## Androsterone glucuronide

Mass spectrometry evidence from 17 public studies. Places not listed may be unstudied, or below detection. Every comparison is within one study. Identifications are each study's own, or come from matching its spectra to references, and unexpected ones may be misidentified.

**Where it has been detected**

• blood plasma (Homo sapiens) | 9 studies
• blood serum (Homo sapiens) | 4 studies
• urine (Homo sapiens) | 4 studies
• jejunum lumen (Homo sapiens) | 1 study
• intestinal lumen (Homo sapiens) | 1 study
• clear cell renal cell carcinoma (Homo sapiens) | 1 study
• kidney (Homo sapiens) | 1 study

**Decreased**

• during COVID-19 vs before COVID-19 diagnosis, in plasma of patients with COVID-19: 1.7-fold (n=86)